**rfc2 (Replication factor C subunit 2), Schizosaccharomyces pombe**

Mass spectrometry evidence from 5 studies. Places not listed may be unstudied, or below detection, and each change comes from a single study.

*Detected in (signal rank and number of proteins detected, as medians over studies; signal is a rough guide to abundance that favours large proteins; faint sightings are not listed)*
* cultured cells  no. 1600 of 2400 (3 studies, 1500 to 1600)

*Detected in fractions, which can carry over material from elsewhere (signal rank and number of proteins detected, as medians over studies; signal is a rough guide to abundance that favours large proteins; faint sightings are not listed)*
* cultured cells, culture medium  no. 170 of 2800 (1 study)

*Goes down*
* Schizosaccharomyces pombe whole-cell lysates | phosphate-free medium for 24 h vs before starvation | 1.3×
* culture medium of Schizosaccharomyces pombe cells grown in defined synthetic medium for 12 h | phosphate starvation for 12 h vs phosphate-replete medium | 2.7× (n=3)